== SOQ1, Protein SUPPRESSOR OF QUENCHING 1, chloroplastic, Arabidopsis thaliana ==

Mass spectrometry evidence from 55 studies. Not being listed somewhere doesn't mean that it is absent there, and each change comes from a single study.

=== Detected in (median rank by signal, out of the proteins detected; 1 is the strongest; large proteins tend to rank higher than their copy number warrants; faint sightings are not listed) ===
• leaf epidermis (Arabidopsis thaliana with Fusarium graminearum) [rank 370 of 3600 (1 study)]
• leaf epidermis [rank 470 of 3700 (1 study)]
• shoot [rank 680 of 4400 (5 studies, 550 to 3900)]
• leaf [rank 610 of 2600 (14 studies, middle half 520 to 830)]
• seedling [rank 1100 of 4800 (14 studies, middle half 850 to 1700)]
• rosette [rank 770 of 2500 (5 studies, 350 to 1400)]
• whole plant [rank 1700 of 4600 (5 studies, 720 to 2800)]
• cell suspension culture [rank 2500 of 4800 (1 study)]
• seed [rank 4300 of 7800 (1 study)]

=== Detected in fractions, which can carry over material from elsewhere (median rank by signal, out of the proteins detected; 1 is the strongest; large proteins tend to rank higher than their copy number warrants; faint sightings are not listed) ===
• leaf, chloroplasts [rank 40 of 1400 (1 study)]
• thylakoid, stroma lamellae [rank 27 of 410 (1 study)]
• leaf, thylakoid BN-PAGE band 1 [rank 60 of 460 (1 study)]
• leaf, thylakoid BN-PAGE band 2 [rank 68 of 440 (1 study)]
• shoot, thylakoids [rank 180 of 2600 (1 study)]
• thylakoid, grana [rank 54 of 240 (1 study)]
• chloroplasts [rank 340 of 3700 (1 study)]
• leaf, thylakoid BN-PAGE band 3 [rank 110 of 380 (1 study)]
• leaf, thylakoid membranes [rank 220 of 1100 (3 studies, 99 to 370)]

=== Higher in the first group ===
• whole seedlings of Arabidopsis thaliana Col-0 grown 3 days in the dark; 72 h white light vs 0 h (etiolated): 2× (n=3)
• whole seedlings of Arabidopsis thaliana Col-0 grown 3 days in the dark; 96 h white light vs 0 h (etiolated): 2.2× (n=3)
• Arabidopsis thaliana cell suspension cultures; light-grown vs dark-grown: 2.4× (n=4)

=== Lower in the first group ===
• leaves of Arabidopsis thaliana; amiNAA10 knockdown vs wild type: 2× (n=3)
• leaves of 28-day-old Arabidopsis thaliana plants; pNHP1 line vs wild type: 1.9× (n=3)
• leaves of 28-day-old Arabidopsis thaliana plants; pNHP2 line vs wild type: 2× (n=3)
• seedlings of Arabidopsis thaliana Col-0; gun1-101 clpc1 double mutant (20 days) vs wild type (11 days): 2.2× (n=3)
• 3-day-old Arabidopsis thaliana seedlings; bpg2 mutant with heterozygous uS10c deletion vs wild type: 4.6× (n=3)
• seedlings of Arabidopsis thaliana Col-0; 150 mM NaCl for 2 days vs untreated, in Col-0: 4.3× (n=3)
• seedlings of Arabidopsis thaliana bes1-D mutant; 150 mM NaCl for 2 days vs untreated, in bes1-D: 2.2× (n=3)
• whole Arabidopsis thaliana plants; var1-1 mutant vs wild type, under cold stress at 12 °C: 6.3× (n=3)
• shoots of 14-day-old Arabidopsis thaliana seedlings grown on MS Gelzan plates; proUBQ10::sfGFP-MfnG (OMY-producing) vs wild type: 2× (n=3)
• Arabidopsis thaliana plants; nitrogen starvation vs control with nitrogen, in atg5 knockout: 2.2× (n=4)

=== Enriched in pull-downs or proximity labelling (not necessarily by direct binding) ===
• anti-GFP pull-downs from three-week-old Arabidopsis thaliana plants; SWP73B-YFP pull-down vs YFP-only control: quantified only in SWP73B bait (n=6)